## Metabolites in normal human breast tissue from reduction mammoplasty (GC-MS)

Histologically normal breast tissue was taken from women without breast cancer who were having reduction mammoplasty. This tissue serves as a cancer-free reference for studies of the breast microenvironment. Tissue extracts were chemically derivatized and profiled by gas chromatography–mass spectrometry, with compounds identified by matching to a spectral library.

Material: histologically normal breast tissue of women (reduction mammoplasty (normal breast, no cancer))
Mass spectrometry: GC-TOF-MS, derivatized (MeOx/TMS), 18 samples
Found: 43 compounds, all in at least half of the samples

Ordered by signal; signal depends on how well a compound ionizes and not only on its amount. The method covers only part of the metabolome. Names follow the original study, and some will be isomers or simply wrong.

Stearic acid; Palmitic acid; Glycerol; Phosphate; 3-Hydroxybutyric acid; Valine; Oxalic acid; Palmitoleic acid; 2-Hydroxybutyric acid; Arachidic acid; Cholesterol; Heptadecanoic acid; Pyroglutamic acid; Oleic acid; Serine; Threonine; Ribitol; Myristic acid; Pelargonic acid; Lauric acid; Sorbitol; Linoleic acid; Citric acid.
Caprylic acid; Urea; Succinic semialdehyde; Behenic acid; Proline; Lysine; Creatine; Malic acid; Isoleucine; Pentadecanoic acid; Octadecanol; N-Acetylaspartic acid; Aspartic acid; Aminomalonic acid; Glutamic acid; 4-Hydroxyproline; alpha-Tocopherol; 2-Oxoglutaric acid; MG 18:0: seen in 17 of 18; MG 16:0: seen in 17 of 18.

Free saturated fatty acids, especially stearic and palmitic acid, dominate the signal, with glycerol and phosphate next. This is in keeping with breast tissue rich in fat. The 18 replicates come from fewer women (16 had reduction mammoplasty), so they are not all independent individuals. Palmitic and stearic acids are also common background signals in GC-MS, so their exact prominence should be read with some caution.